Title: Bos taurus Sperm associated antigen 9 (SPAG9)

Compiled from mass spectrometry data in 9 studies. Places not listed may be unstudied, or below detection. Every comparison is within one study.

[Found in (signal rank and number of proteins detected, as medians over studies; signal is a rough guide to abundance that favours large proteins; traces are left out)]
arcuate nucleus; #780 of 4300 (1 study)
kidney; #1000 of 5200 (1 study)
testis; #1100 of 4400 (1 study)
4-6 cell embryo; #930 of 1600 (1 study)
MDBK cells; #1300 of 3100 (1 study)
MDBK cells (Bos taurus with Caprine alphaherpesvirus 1); #1400 of 3100 (1 study)
8-12 cell embryo; #1100 of 1600 (1 study)
blastocyst; #1500 of 2300 (1 study)
submandibular gland; #2000 of 3100 (1 study)
anterior pituitary; #2400 of 3800 (1 study)

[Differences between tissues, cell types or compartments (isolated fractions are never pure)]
Bos taurus decellularized extracellular matrix; endometrium vs oviduct: 1.5-fold higher (n=10)